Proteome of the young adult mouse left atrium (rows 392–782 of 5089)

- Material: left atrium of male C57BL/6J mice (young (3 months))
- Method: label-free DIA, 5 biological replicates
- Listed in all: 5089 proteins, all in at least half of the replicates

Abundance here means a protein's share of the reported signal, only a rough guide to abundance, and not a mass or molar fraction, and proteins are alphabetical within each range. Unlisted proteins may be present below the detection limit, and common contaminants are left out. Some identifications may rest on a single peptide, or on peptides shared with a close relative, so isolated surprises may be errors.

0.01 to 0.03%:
{"gene name": "Abcb8", "protein": "Mitochondrial potassium channel ATP-binding subunit"}
{"gene name": "Abhd11", "protein": "sn-1-specific diacylglycerol lipase ABHD11"}
{"gene name": "Ablim1", "protein": "Actin-binding LIM protein 1"}
{"gene name": "Acad8", "protein": "Isobutyryl-CoA dehydrogenase, mitochondrial"}
{"gene name": "Acad9", "protein": "Complex I assembly factor ACAD9, mitochondrial"}
{"gene name": "Acot7", "protein": "Cytosolic acyl coenzyme A thioester hydrolase"}
{"gene name": "Acp6", "protein": "Lysophosphatidic acid phosphatase type 6"}
{"gene name": "Acsl6", "protein": "Long-chain-fatty-acid--CoA ligase 6"}
{"gene name": "Actn1", "protein": "Alpha-actinin-1"}
{"gene name": "Actr1b", "protein": "Beta-centractin"}
{"gene name": "Actr2", "protein": "Actin-related protein 2"}
{"gene name": "Actr3", "protein": "Actin-related protein 3"}
{"gene name": "Acyp1", "protein": "Acylphosphatase-1"}
{"gene name": "Acyp2", "protein": "Acylphosphatase-2"}
{"gene name": "Adh5", "protein": "Alcohol dehydrogenase class-3"}
{"gene name": "Adsl", "protein": "Adenylosuccinate lyase"}
{"gene name": "Afg3l2", "protein": "Mitochondrial inner membrane m-AAA protease component AFG3L2"}
{"gene name": "Ahcy", "protein": "Adenosylhomocysteinase"}
{"gene name": "Ak2", "protein": "Adenylate kinase 2, mitochondrial"}
{"gene name": "Ak3", "protein": "GTP:AMP phosphotransferase AK3, mitochondrial"}
{"gene name": "Ak4", "protein": "Adenylate kinase 4, mitochondrial"}
{"gene name": "Akr7a2", "protein": "Aflatoxin B1 aldehyde reductase member 2"}
{"gene name": "Aldh1b1", "protein": "Aldehyde dehydrogenase X, mitochondrial"}
{"gene name": "Aldh4a1", "protein": "Delta-1-pyrroline-5-carboxylate dehydrogenase, mitochondrial"}
{"gene name": "Aldh5a1", "protein": "Succinate-semialdehyde dehydrogenase, mitochondrial"}
{"gene name": "Ank1", "protein": "Ankyrin-1"}
{"gene name": "Anp32a", "protein": "Acidic leucine-rich nuclear phosphoprotein 32 family member A"}
{"gene name": "Anxa1", "protein": "Annexin A1"}
{"gene name": "Anxa11", "protein": "Annexin A11"}
{"gene name": "Anxa4", "protein": "Annexin A4"}
{"gene name": "Ap2b1", "protein": "AP-2 complex subunit beta"}
{"gene name": "Apip", "protein": "Methylthioribulose-1-phosphate dehydratase"}
{"gene name": "Apoa1", "protein": "Apolipoprotein A-I"}
{"gene name": "Apoh", "protein": "Beta-2-glycoprotein 1"}
{"gene name": "Arhgdia", "protein": "Rho GDP-dissociation inhibitor 1"}
{"gene name": "Arl6ip5", "protein": "PRA1 family protein 3"}
{"gene name": "Arl8b", "protein": "ADP-ribosylation factor-like protein 8B"}
{"gene name": "Arpc3", "protein": "Actin-related protein 2/3 complex subunit 3"}
{"gene name": "Art3", "protein": "Ecto-ADP-ribosyltransferase 3"}
{"gene name": "Asph", "protein": "Aspartyl/asparaginyl beta-hydroxylase"}
{"gene name": "Aspn", "protein": "Asporin"}
{"gene name": "Atad1", "protein": "Outer mitochondrial transmembrane helix translocase"}
{"gene name": "Atad3a", "protein": "ATPase family AAA domain-containing protein 3A"}
{"gene name": "Atic", "protein": "Bifunctional purine biosynthesis protein ATIC"}
{"gene name": "Atp1a2", "protein": "Sodium/potassium-transporting ATPase subunit alpha-2"}
{"gene name": "Atp5f1d", "protein": "ATP synthase F(1) complex subunit delta, mitochondrial"}
{"gene name": "Bcam", "protein": "Basal cell adhesion molecule"}
{"gene name": "Bckdha", "protein": "2-oxoisovalerate dehydrogenase subunit alpha, mitochondrial"}
{"gene name": "Bckdhb", "protein": "2-oxoisovalerate dehydrogenase subunit beta, mitochondrial"}
{"gene name": "Bzw2", "protein": "eIF5-mimic protein 1"}
{"gene name": "Ca2", "protein": "Carbonic anhydrase 2"}
{"gene name": "Calr", "protein": "Calreticulin"}
{"gene name": "Camk2d", "protein": "Calcium/calmodulin-dependent protein kinase type II subunit delta"}
{"gene name": "Cand2", "protein": "Cullin-associated NEDD8-dissociated protein 2"}
{"gene name": "Cat", "protein": "Catalase"}
{"gene name": "Cavin2", "protein": "Caveolae-associated protein 2"}
{"gene name": "Cavin4", "protein": "Caveolae-associated protein 4"}
{"gene name": "Cbr1", "protein": "Carbonyl reductase [NADPH] 1"}
{"gene name": "Cbr2", "protein": "Carbonyl reductase [NADPH] 2"}
{"gene name": "Cbr4", "protein": "3-oxoacyl-[acyl-carrier-protein] reductase"}
{"gene name": "Cct2", "protein": "T-complex protein 1 subunit beta"}
{"gene name": "Cct3", "protein": "T-complex protein 1 subunit gamma"}
{"gene name": "Cct4", "protein": "T-complex protein 1 subunit delta"}
{"gene name": "Cct6a", "protein": "T-complex protein 1 subunit zeta"}
{"gene name": "Cct7", "protein": "T-complex protein 1 subunit eta"}
{"gene name": "Cct8", "protein": "T-complex protein 1 subunit theta"}
{"gene name": "Cdc42", "protein": "Cell division control protein 42 homolog"}
{"gene name": "Ces1c", "protein": "Carboxylesterase 1C"}
{"gene name": "Cisd3", "protein": "CDGSH iron-sulfur domain-containing protein 3, mitochondrial"}
{"gene name": "Clic4", "protein": "Chloride intracellular channel protein 4"}
{"gene name": "Cluh", "protein": "Clustered mitochondria protein homolog"}
{"gene name": "Cmbl", "protein": "Carboxymethylenebutenolidase homolog"}
{"gene name": "Cnbp", "protein": "CCHC-type zinc finger nucleic acid binding protein"}
{"gene name": "Cnn1", "protein": "Calponin-1"}
{"gene name": "Coa3", "protein": "Cytochrome c oxidase assembly factor 3 homolog, mitochondrial"}
{"gene name": "Col15a1", "protein": "Collagen alpha-1(XV) chain"}
{"gene name": "Col4a1", "protein": "Collagen alpha-1(IV) chain"}
{"gene name": "Col6a6", "protein": "Collagen alpha-6(VI) chain"}
{"gene name": "Copa", "protein": "Coatomer subunit alpha"}
{"gene name": "Coq5", "protein": "2-methoxy-6-polyprenyl-1,4-benzoquinol methylase, mitochondrial"}
{"gene name": "Coq6", "protein": "Ubiquinone biosynthesis monooxygenase COQ6, mitochondrial"}
{"gene name": "Cox5b", "protein": "Cytochrome c oxidase subunit 5B, mitochondrial"}
{"gene name": "Crip2", "protein": "Cysteine-rich protein 2"}
{"gene name": "Csrp1", "protein": "Cysteine and glycine-rich protein 1"}
{"gene name": "Cst3", "protein": "Cystatin-C"}
{"gene name": "Ctnna1", "protein": "Catenin alpha-1"}
{"gene name": "Ctsd", "protein": "Cathepsin D"}
{"gene name": "Cyb5r3", "protein": "NADH-cytochrome b5 reductase 3"}
{"gene name": "Dars1", "protein": "Aspartate--tRNA ligase, cytoplasmic"}
{"gene name": "Dbt", "protein": "Lipoamide acyltransferase component of branched-chain alpha-keto acid dehydrogenase complex, mitochondrial"}
{"gene name": "Ddost", "protein": "Dolichyl-diphosphooligosaccharide--protein glycosyltransferase 48 kDa subunit"}
{"gene name": "Ddx39b", "protein": "Spliceosome RNA helicase Ddx39b"}
{"gene name": "Ddx3x", "protein": "ATP-dependent RNA helicase DDX3X"}
{"gene name": "Ddx5", "protein": "Probable ATP-dependent RNA helicase DDX5"}
{"gene name": "Dglucy", "protein": "D-glutamate cyclase, mitochondrial"}
{"gene name": "Dmd", "protein": "Dystrophin"}
{"gene name": "Dnaja2", "protein": "DnaJ homolog subfamily A member 2"}
{"gene name": "Dnpep", "protein": "Aspartyl aminopeptidase"}
{"gene name": "Dync1h1", "protein": "Cytoplasmic dynein 1 heavy chain 1"}
{"gene name": "Echdc2", "protein": "Enoyl-CoA hydratase domain-containing protein 2, mitochondrial"}
{"gene name": "Ehd1", "protein": "EH domain-containing protein 1"}
{"gene name": "Eif2s1", "protein": "Eukaryotic translation initiation factor 2 subunit 1"}
{"gene name": "Eif3c", "protein": "Eukaryotic translation initiation factor 3 subunit C"}
{"gene name": "Eif4e", "protein": "Eukaryotic translation initiation factor 4E"}
{"gene name": "Eif5a", "protein": "Eukaryotic translation initiation factor 5A-1"}
{"gene name": "Eml1", "protein": "Echinoderm microtubule-associated protein-like 1"}
{"gene name": "Endog", "protein": "Endonuclease G, mitochondrial"}
{"gene name": "Entpd2", "protein": "Ectonucleoside triphosphate diphosphohydrolase 2"}
{"gene name": "Ephx1", "protein": "Epoxide hydrolase 1"}
{"gene name": "Etf1", "protein": "Eukaryotic peptide chain release factor subunit 1"}
{"gene name": "F13a1", "protein": "Coagulation factor XIII A chain"}
{"gene name": "Fabp5", "protein": "Fatty acid-binding protein 5"}
{"gene name": "Fam210a", "protein": "Protein FAM210A"}
{"gene name": "Fasn", "protein": "Fatty acid synthase"}
{"gene name": "Fbln5", "protein": "Fibulin-5"}
{"gene name": "Fgb", "protein": "Fibrinogen beta chain"}
{"gene name": "Fhl1", "protein": "Four and a half LIM domains protein 1"}
{"gene name": "Fkbp4", "protein": "Peptidyl-prolyl cis-trans isomerase FKBP4"}
{"gene name": "Flna", "protein": "Filamin-A"}
{"gene name": "Fn1", "protein": "Fibronectin"}
{"gene name": "Fus", "protein": "RNA-binding protein FUS"}
{"gene name": "Fxyd1", "protein": "Phospholemman"}
{"gene name": "Gart", "protein": "Trifunctional purine biosynthetic protein adenosine-3"}
{"gene name": "Gcdh", "protein": "Glutaryl-CoA dehydrogenase, mitochondrial"}
{"gene name": "Gdi1", "protein": "Rab GDP dissociation inhibitor alpha"}
{"gene name": "Gfm1", "protein": "Elongation factor G, mitochondrial"}
{"gene name": "Ghitm", "protein": "Growth hormone-inducible transmembrane protein"}
{"gene name": "Glod4", "protein": "Glyoxalase domain-containing protein 4"}
{"gene name": "Glul", "protein": "Glutamine synthetase"}
{"gene name": "Gna11", "protein": "Guanine nucleotide-binding protein subunit alpha-11"}
{"gene name": "Gnai2", "protein": "Guanine nucleotide-binding protein G(i) subunit alpha-2"}
{"gene name": "Gnas", "protein": "Guanine nucleotide-binding protein G(s) subunit alpha isoforms XLas"}
{"gene name": "Gnb1", "protein": "Guanine nucleotide-binding protein G(I)/G(S)/G(T) subunit beta-1"}
{"gene name": "Gpd1", "protein": "Glycerol-3-phosphate dehydrogenase [NAD(+)], cytoplasmic"}
{"gene name": "Gpd1l", "protein": "Glycerol-3-phosphate dehydrogenase 1-like protein"}
{"gene name": "Gpd2", "protein": "Glycerol-3-phosphate dehydrogenase, mitochondrial"}
{"gene name": "Gpx1", "protein": "Glutathione peroxidase 1"}
{"gene name": "Gsr", "protein": "Glutathione reductase, mitochondrial"}
{"gene name": "Gstm5", "protein": "Glutathione S-transferase Mu 5"}
{"gene name": "Gys1", "protein": "Glycogen [starch] synthase, muscle"}
{"gene name": "H1-5", "protein": "Histone H1.5"}
{"gene name": "H2az1/H2az2", "protein": "Histone H2A.Z"}
{"gene name": "Hdhd2", "protein": "Haloacid dehalogenase-like hydrolase domain-containing protein 2"}
{"gene name": "Hhatl", "protein": "Protein-cysteine N-palmitoyltransferase HHAT-like protein"}
{"gene name": "Hibadh", "protein": "3-hydroxyisobutyrate dehydrogenase, mitochondrial"}
{"gene name": "Hnrnpab", "protein": "Heterogeneous nuclear ribonucleoprotein A/B"}
{"gene name": "Hnrnpd", "protein": "Heterogeneous nuclear ribonucleoprotein D0"}
{"gene name": "Hnrnph2", "protein": "Heterogeneous nuclear ribonucleoprotein H2"}
{"gene name": "Hnrnpl", "protein": "Heterogeneous nuclear ribonucleoprotein L"}
{"gene name": "Hnrnpm", "protein": "Heterogeneous nuclear ribonucleoprotein M"}
{"gene name": "Hnrnpu", "protein": "Heterogeneous nuclear ribonucleoprotein U"}
{"gene name": "Hp1bp3", "protein": "Heterochromatin protein 1-binding protein 3"}
{"gene name": "Hsd17b4", "protein": "Peroxisomal multifunctional enzyme type 2"}
{"gene name": "Hspa12b", "protein": "Heat shock 70 kDa protein 12B"}
{"gene name": "Hspb1", "protein": "Heat shock protein beta-1"}
{"gene name": "Iba57", "protein": "Iron-sulfur cluster assembly factor IBA57, mitochondrial"}
{"gene name": "Ide", "protein": "Insulin-degrading enzyme"}
{"gene name": "Idh1", "protein": "Isocitrate dehydrogenase [NADP] cytoplasmic"}
{"gene name": "Ighg1", "protein": "Ig gamma-1 chain C region secreted form"}
{"gene name": "Ighm", "protein": "Immunoglobulin heavy constant mu"}
{"gene name": "Igkv6-17", "protein": "Immunoglobulin kappa chain variable 6-17"}
{"gene name": "Ilk", "protein": "Scaffold protein ILK"}
{"gene name": "Impa1", "protein": "Inositol monophosphatase 1"}
{"gene name": "Inmt", "protein": "Indolethylamine N-methyltransferase"}
{"gene name": "Isoc1", "protein": "Isochorismatase domain-containing protein 1"}
{"gene name": "Isoc2a", "protein": "Isochorismatase domain-containing protein 2A"}
{"gene name": "Jph2", "protein": "Junctophilin-2"}
{"gene name": "Kars1", "protein": "Lysine--tRNA ligase"}
{"gene name": "Kgd4", "protein": "Alpha-ketoglutarate dehydrogenase component 4"}
{"gene name": "Klhl41", "protein": "Kelch-like protein 41"}
{"gene name": "Kng1", "protein": "Kininogen-1"}
{"gene name": "Kyat1", "protein": "Kynurenine--oxoglutarate transaminase 1"}
{"gene name": "Lamc1", "protein": "Laminin subunit gamma-1"}
{"gene name": "Lap3", "protein": "Cytosol aminopeptidase"}
{"gene name": "Letm1", "protein": "Mitochondrial proton/calcium exchanger protein"}
{"gene name": "Lims1", "protein": "LIM and senescent cell antigen-like-containing domain protein 1"}
{"gene name": "Lman2", "protein": "Vesicular integral-membrane protein VIP36"}
{"gene name": "Lmnb1", "protein": "Lamin-B1"}
{"gene name": "Lmod2", "protein": "Leiomodin-2"}
{"gene name": "Lnpep", "protein": "Leucyl-cystinyl aminopeptidase"}
{"gene name": "Lpl", "protein": "Lipoprotein lipase"}
{"gene name": "Lta4h", "protein": "Leukotriene A-4 hydrolase"}
{"gene name": "Macroh2a1", "protein": "Core histone macro-H2A.1"}
{"gene name": "Map4", "protein": "Microtubule-associated protein 4"}
{"gene name": "Mapre3", "protein": "Microtubule-associated protein RP/EB family member 3"}
{"gene name": "Mgst3", "protein": "Glutathione S-transferase 3, mitochondrial"}
{"gene name": "Micos13", "protein": "MICOS complex subunit MIC13"}
{"gene name": "Mif", "protein": "Macrophage migration inhibitory factor"}
{"gene name": "Mlycd", "protein": "Malonyl-CoA decarboxylase, mitochondrial"}
{"gene name": "Mmut", "protein": "Methylmalonyl-CoA mutase, mitochondrial"}
{"gene name": "Mpi", "protein": "Mannose-6-phosphate isomerase"}
{"gene name": "Msrb2", "protein": "Methionine-R-sulfoxide reductase B2, mitochondrial"}
{"gene name": "Mtch1", "protein": "Mitochondrial carrier homolog 1"}
{"gene name": "Mtnd4", "protein": "NADH-ubiquinone oxidoreductase chain 4"}
{"gene name": "Myadm", "protein": "Myeloid-associated differentiation marker"}
{"gene name": "Myh7", "protein": "Myosin-7"}
{"gene name": "Myh9", "protein": "Myosin-9"}
{"gene name": "Myl12b", "protein": "Myosin regulatory light chain 12B"}
{"gene name": "Mylk3", "protein": "Myosin light chain kinase 3"}
{"gene name": "Myo1c", "protein": "Unconventional myosin-Ic"}
{"gene name": "Nampt", "protein": "Nicotinamide phosphoribosyltransferase"}
{"gene name": "Naxe", "protein": "NAD(P)H-hydrate epimerase"}
{"gene name": "Nceh1", "protein": "Neutral cholesterol ester hydrolase 1"}
{"gene name": "Ncl", "protein": "Nucleolin"}
{"gene name": "Ndrg2", "protein": "Protein NDRG2"}
{"gene name": "Ndufa3", "protein": "NADH dehydrogenase [ubiquinone] 1 alpha subcomplex subunit 3"}
{"gene name": "Ndufa8", "protein": "NADH dehydrogenase [ubiquinone] 1 alpha subcomplex subunit 8"}
{"gene name": "Ndufaf4", "protein": "NADH dehydrogenase [ubiquinone] 1 alpha subcomplex assembly factor 4"}
{"gene name": "Ndufb6", "protein": "NADH dehydrogenase [ubiquinone] 1 beta subcomplex subunit 6"}
{"gene name": "Ndufc2", "protein": "NADH dehydrogenase [ubiquinone] 1 subunit C2"}
{"gene name": "Ndufs8", "protein": "NADH dehydrogenase [ubiquinone] iron-sulfur protein 8, mitochondrial"}
{"gene name": "Ndufv2", "protein": "NADH dehydrogenase [ubiquinone] flavoprotein 2, mitochondrial"}
{"gene name": "Nexn", "protein": "Nexilin"}
{"gene name": "Nfs1", "protein": "Cysteine desulfurase"}
{"gene name": "Npepps", "protein": "Puromycin-sensitive aminopeptidase"}
{"gene name": "Nqo1", "protein": "NAD(P)H dehydrogenase [quinone] 1"}
{"gene name": "Ociad1", "protein": "OCIA domain-containing protein 1"}
{"gene name": "Ogn", "protein": "Mimecan"}
{"gene name": "Ola1", "protein": "Obg-like ATPase 1"}
{"gene name": "Opa1", "protein": "Dynamin-like GTPase OPA1, mitochondrial"}
{"gene name": "Opa3", "protein": "Optic atrophy 3 protein homolog"}
{"gene name": "Pa2g4", "protein": "Proliferation-associated protein 2G4"}
{"gene name": "Pacsin2", "protein": "Protein kinase C and casein kinase substrate in neurons protein 2"}
{"gene name": "Pacsin3", "protein": "Protein kinase C and casein kinase II substrate protein 3"}
{"gene name": "Paics", "protein": "Bifunctional phosphoribosylaminoimidazole carboxylase/phosphoribosylaminoimidazole succinocarboxamide synthetase"}
{"gene name": "Park7", "protein": "Parkinson disease protein 7 homolog"}
{"gene name": "Pc", "protein": "Pyruvate carboxylase, mitochondrial"}
{"gene name": "Pcbp2", "protein": "Poly(rC)-binding protein 2"}
{"gene name": "Pdpr", "protein": "Pyruvate dehydrogenase phosphatase regulatory subunit, mitochondrial"}
{"gene name": "Pgam1", "protein": "Phosphoglycerate mutase 1"}
{"gene name": "Pgp", "protein": "Glycerol-3-phosphate phosphatase"}
{"gene name": "Phyhip", "protein": "Phytanoyl-CoA hydroxylase-interacting protein"}
{"gene name": "Pitrm1", "protein": "Presequence protease, mitochondrial"}
{"gene name": "Plec", "protein": "Plectin"}
{"gene name": "Plin3", "protein": "Perilipin-3"}
{"gene name": "Plp2", "protein": "Proteolipid protein 2"}
{"gene name": "Plpbp", "protein": "Pyridoxal phosphate homeostasis protein"}
{"gene name": "Pmpca", "protein": "Mitochondrial-processing peptidase subunit alpha"}
{"gene name": "Postn", "protein": "Periostin"}
{"gene name": "Ppid", "protein": "Peptidyl-prolyl cis-trans isomerase D"}
{"gene name": "Ppif", "protein": "Peptidyl-prolyl cis-trans isomerase F, mitochondrial"}
{"gene name": "Ppp1ca", "protein": "Serine/threonine-protein phosphatase PP1-alpha catalytic subunit"}
{"gene name": "Ppp1cb", "protein": "Serine/threonine-protein phosphatase PP1-beta catalytic subunit"}
{"gene name": "Ppp2cb", "protein": "Serine/threonine-protein phosphatase 2A catalytic subunit beta isoform"}
{"gene name": "Prdx2", "protein": "Peroxiredoxin-2"}
{"gene name": "Prdx3", "protein": "Thioredoxin-dependent peroxide reductase, mitochondrial"}
{"gene name": "Prdx4", "protein": "Peroxiredoxin-4"}
{"gene name": "Prkar1a", "protein": "cAMP-dependent protein kinase type I-alpha regulatory subunit"}
{"gene name": "Prph", "protein": "Peripherin"}
{"gene name": "Prxl2b", "protein": "Prostamide/prostaglandin F synthase"}
{"gene name": "Psma1", "protein": "Proteasome subunit alpha type-1"}
{"gene name": "Psma4", "protein": "Proteasome subunit alpha type-4"}
{"gene name": "Psma6", "protein": "Proteasome subunit alpha type-6"}
{"gene name": "Psmb7", "protein": "Proteasome subunit beta type-7"}
{"gene name": "Psmc1", "protein": "26S proteasome regulatory subunit 4"}
{"gene name": "Psmc4", "protein": "26S proteasome regulatory subunit 6B"}
{"gene name": "Psmc5", "protein": "26S proteasome regulatory subunit 8"}
{"gene name": "Psmd12", "protein": "26S proteasome non-ATPase regulatory subunit 12"}
{"gene name": "Psmd7", "protein": "26S proteasome non-ATPase regulatory subunit 7"}
{"gene name": "Ptges2", "protein": "Prostaglandin E synthase 2"}
{"gene name": "Ptges3", "protein": "Prostaglandin E synthase 3"}
{"gene name": "Ptgr2", "protein": "Prostaglandin reductase 2"}
{"gene name": "Ptgr3", "protein": "Prostaglandin reductase-3"}
{"gene name": "Ptpn11", "protein": "Tyrosine-protein phosphatase non-receptor type 11"}
{"gene name": "Pura", "protein": "Transcriptional activator protein Pur-alpha"}
{"gene name": "Rab10", "protein": "Ras-related protein Rab-10"}
{"gene name": "Rab11b", "protein": "Ras-related protein Rab-11B"}
{"gene name": "Rab14", "protein": "Ras-related protein Rab-14"}
{"gene name": "Rab18", "protein": "Ras-related protein Rab-18"}
{"gene name": "Rab1a", "protein": "Ras-related protein Rab-1A"}
{"gene name": "Rab21", "protein": "Ras-related protein Rab-21"}
{"gene name": "Rab2a", "protein": "Ras-related protein Rab-2A"}
{"gene name": "Rab7a", "protein": "Ras-related protein Rab-7a"}
{"gene name": "Ralb", "protein": "Ras-related protein Ral-B"}
{"gene name": "Rdx", "protein": "Radixin"}
{"gene name": "Rmdn1", "protein": "Regulator of microtubule dynamics protein 1"}
{"gene name": "Rpl10a", "protein": "Large ribosomal subunit protein uL1"}
{"gene name": "Rpl13a", "protein": "Large ribosomal subunit protein uL13"}
{"gene name": "Rpl15", "protein": "Large ribosomal subunit protein eL15"}
{"gene name": "Rpl17", "protein": "Large ribosomal subunit protein uL22"}
{"gene name": "Rpl21", "protein": "Large ribosomal subunit protein eL21"}
{"gene name": "Rpl29", "protein": "Large ribosomal subunit protein eL29"}
{"gene name": "Rpl34", "protein": "Large ribosomal subunit protein eL34"}
{"gene name": "Rpl35", "protein": "Large ribosomal subunit protein uL29"}
{"gene name": "Rpl38", "protein": "Large ribosomal subunit protein eL38"}
{"gene name": "Rpl5", "protein": "Large ribosomal subunit protein uL18"}
{"gene name": "Rpl8", "protein": "Large ribosomal subunit protein uL2"}
{"gene name": "Rpl9", "protein": "Large ribosomal subunit protein uL6"}
{"gene name": "Rps10", "protein": "Small ribosomal subunit protein eS10"}
{"gene name": "Rps13", "protein": "Small ribosomal subunit protein uS15"}
{"gene name": "Rps15a", "protein": "Small ribosomal subunit protein uS8"}
{"gene name": "Rps2", "protein": "Small ribosomal subunit protein uS5"}
{"gene name": "Rps20", "protein": "Small ribosomal subunit protein uS10"}
{"gene name": "Rps23", "protein": "Small ribosomal subunit protein uS12"}
{"gene name": "Rps25", "protein": "Small ribosomal subunit protein eS25"}
{"gene name": "Rps27", "protein": "Small ribosomal subunit protein eS27"}
{"gene name": "Rps8", "protein": "Small ribosomal subunit protein eS8"}
{"gene name": "Rras", "protein": "Ras-related protein R-Ras"}
{"gene name": "Rtcb", "protein": "RNA-splicing ligase RtcB homolog"}
{"gene name": "Rtn4", "protein": "Reticulon-4"}
{"gene name": "Sar1b", "protein": "Small COPII coat GTPase SAR1B"}
{"gene name": "Sccpdh", "protein": "Saccharopine dehydrogenase-like oxidoreductase"}
{"gene name": "Sec22b", "protein": "Vesicle-trafficking protein SEC22b"}
{"gene name": "Serpina1a/Serpina1c", "protein": "Alpha-1-antitrypsin 1-1"}
{"gene name": "Serpina3k", "protein": "Serine protease inhibitor A3K"}
{"gene name": "Serpinb6", "protein": "Serpin B6"}
{"gene name": "Serpinh1", "protein": "Serpin H1"}
{"gene name": "Sgcb", "protein": "Beta-sarcoglycan"}
{"gene name": "Sgcd", "protein": "Delta-sarcoglycan"}
{"gene name": "Sgcg", "protein": "Gamma-sarcoglycan"}
{"gene name": "Shmt2", "protein": "Serine hydroxymethyltransferase, mitochondrial"}
{"gene name": "Slc16a1", "protein": "Monocarboxylate transporter 1"}
{"gene name": "Slc8a1", "protein": "Sodium/calcium exchanger 1"}
{"gene name": "Slmap", "protein": "Sarcolemmal membrane-associated protein"}
{"gene name": "Smyd1", "protein": "Histone-lysine N-methyltransferase Smyd1"}
{"gene name": "Snrpd3", "protein": "Small nuclear ribonucleoprotein Sm D3"}
{"gene name": "Snrpe", "protein": "Small nuclear ribonucleoprotein E"}
{"gene name": "Snta1", "protein": "Alpha-1-syntrophin"}
{"gene name": "Sod1", "protein": "Superoxide dismutase [Cu-Zn]"}
{"gene name": "Speg", "protein": "Striated muscle-specific serine/threonine-protein kinase"}
{"gene name": "Sqor", "protein": "Sulfide:quinone oxidoreductase, mitochondrial"}
{"gene name": "Srsf1", "protein": "Serine/arginine-rich splicing factor 1"}
{"gene name": "Srsf7", "protein": "Serine/arginine-rich splicing factor 7"}
{"gene name": "Sspn", "protein": "Sarcospan"}
{"gene name": "St13", "protein": "Hsc70-interacting protein"}
{"gene name": "Stip1", "protein": "Stress-induced-phosphoprotein 1"}
{"gene name": "Surf4", "protein": "Surfeit locus protein 4"}
{"gene name": "Syncrip", "protein": "Heterogeneous nuclear ribonucleoprotein Q"}
{"gene name": "Synpo", "protein": "Synaptopodin"}
{"gene name": "Synpo2l", "protein": "Synaptopodin 2-like protein"}
{"gene name": "Taco1", "protein": "Translational activator of cytochrome c oxidase 1"}
{"gene name": "Taldo1", "protein": "Transaldolase"}
{"gene name": "Tbca", "protein": "Tubulin-specific chaperone A"}
{"gene name": "Tcp1", "protein": "T-complex protein 1 subunit alpha"}
{"gene name": "Tgfbi", "protein": "Transforming growth factor-beta-induced protein ig-h3"}
{"gene name": "Timm44", "protein": "Mitochondrial import inner membrane translocase subunit TIM44"}
{"gene name": "Tln1", "protein": "Talin-1"}
{"gene name": "Tln2", "protein": "Talin-2"}
{"gene name": "Tmed10", "protein": "Transmembrane emp24 domain-containing protein 10"}
{"gene name": "Tmem109", "protein": "Voltage-gated monoatomic cation channel TMEM109"}
{"gene name": "Tmem126a", "protein": "Transmembrane protein 126A"}
{"gene name": "Tmem65", "protein": "Transmembrane protein 65"}
{"gene name": "Tmlhe", "protein": "Trimethyllysine dioxygenase, mitochondrial"}
{"gene name": "Tmod1", "protein": "Tropomodulin-1"}
{"gene name": "Tmpo", "protein": "Lamina-associated polypeptide 2, isoforms beta/delta/epsilon/gamma"}
{"gene name": "Tnnc1", "protein": "Troponin C, slow skeletal and cardiac muscles"}
{"gene name": "Tns1", "protein": "Tensin-1"}
{"gene name": "Tppp3", "protein": "Tubulin polymerization-promoting protein family member 3"}
{"gene name": "Trap1", "protein": "Heat shock protein 75 kDa, mitochondrial"}
{"gene name": "Tst", "protein": "Thiosulfate sulfurtransferase"}
{"gene name": "Tuba8", "protein": "Tubulin alpha-8 chain"}
{"gene name": "Tubb5", "protein": "Tubulin beta-5 chain"}
{"gene name": "Txlnb", "protein": "Beta-taxilin"}
{"gene name": "Uba1", "protein": "Ubiquitin-like modifier-activating enzyme 1"}
{"gene name": "Ube2l3", "protein": "Ubiquitin-conjugating enzyme E2 L3"}
{"gene name": "Ube2m", "protein": "NEDD8-conjugating enzyme Ubc12"}
{"gene name": "Ube2v1", "protein": "Ubiquitin-conjugating enzyme E2 variant 1"}
{"gene name": "Unc45b", "protein": "Protein unc-45 homolog B"}
{"gene name": "Uqcrq", "protein": "Cytochrome b-c1 complex subunit 8"}
{"gene name": "Usp5", "protein": "Ubiquitin carboxyl-terminal hydrolase 5"}
{"gene name": "Vapb", "protein": "Vesicle-associated membrane protein-associated protein B"}
{"gene name": "Vps35", "protein": "Vacuolar protein sorting-associated protein 35"}
{"gene name": "Vwa5a", "protein": "von Willebrand factor A domain-containing protein 5A"}
{"gene name": "Vwa8", "protein": "von Willebrand factor A domain-containing protein 8"}
{"gene name": "Wars1", "protein": "Tryptophan--tRNA ligase, cytoplasmic"}
{"gene name": "Ywhab", "protein": "14-3-3 protein beta/alpha"}
{"gene name": "Ywhae", "protein": "14-3-3 protein epsilon"}
{"gene name": "Ywhah", "protein": "14-3-3 protein eta"}

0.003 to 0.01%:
{"gene": "Abat", "description": "4-aminobutyrate aminotransferase, mitochondrial"}
{"gene": "Acox1", "description": "Peroxisomal acyl-coenzyme A oxidase 1"}
{"gene": "Arpc5l", "description": "Actin-related protein 2/3 complex subunit 5-like protein"}
{"gene": "Canx", "description": "Calnexin"}
{"gene": "Ccn2", "description": "CCN family member 2"}
{"gene": "Cndp2", "description": "Cytosolic non-specific dipeptidase"}
{"gene": "Eml2", "description": "Echinoderm microtubule-associated protein-like 2"}
{"gene": "Fermt2", "description": "Fermitin family homolog 2"}
{"gene": "Fkbp2", "description": "Peptidyl-prolyl cis-trans isomerase FKBP2"}
{"gene": "Gmpr", "description": "GMP reductase 1"}
{"gene": "Hmgb1", "description": "High mobility group protein B1"}
{"gene": "Hmgcl", "description": "Hydroxymethylglutaryl-CoA lyase, mitochondrial"}
{"gene": "Hrg", "description": "Histidine-rich glycoprotein"}
{"gene": "Hspa1b", "description": "Heat shock 70 kDa protein 1B"}
{"gene": "Kpnb1", "description": "Importin subunit beta-1"}
{"gene": "Lrrc59", "description": "Leucine-rich repeat-containing protein 59"}
{"gene": "Pdia6", "description": "Protein disulfide-isomerase A6"}
{"gene": "Pfkl", "description": "ATP-dependent 6-phosphofructokinase, liver type"}
{"gene": "Psmc6", "description": "26S proteasome regulatory subunit 10B"}
{"gene": "Psmd11", "description": "26S proteasome non-ATPase regulatory subunit 11"}
{"gene": "Rars1", "description": "Arginine--tRNA ligase, cytoplasmic"}
{"gene": "Tmem182", "description": "Transmembrane protein 182"}
{"gene": "Tomm70", "description": "Mitochondrial import receptor subunit TOM70"}